## Fuca – Putative alpha-L-fucosidase in Drosophila melanogaster

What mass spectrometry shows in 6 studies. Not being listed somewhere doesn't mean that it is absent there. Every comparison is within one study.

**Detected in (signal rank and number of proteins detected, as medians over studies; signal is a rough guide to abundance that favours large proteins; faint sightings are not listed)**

head — rank 2500 of 5300 (3 studies, 2200 to 2700)
testis — rank 3400 of 5700 (1 study)

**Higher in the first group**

fat body of third instar Drosophila melanogaster larvae; POLγ exonuclease-deficient mtDNA mutator vs tamas wild-type control: 3.7× (n=4)
whole third instar Drosophila melanogaster larvae; POLγ exonuclease-deficient mtDNA mutator vs tamas wild-type control: 2.1× (n=4)

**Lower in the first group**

dissected guts of adult male Drosophila melanogaster; P. entomophila infection (16 h) vs uninfected: 2× (n=5)
dissected guts of adult female Drosophila melanogaster; P. entomophila infection (16 h) vs uninfected: 3× (n=5)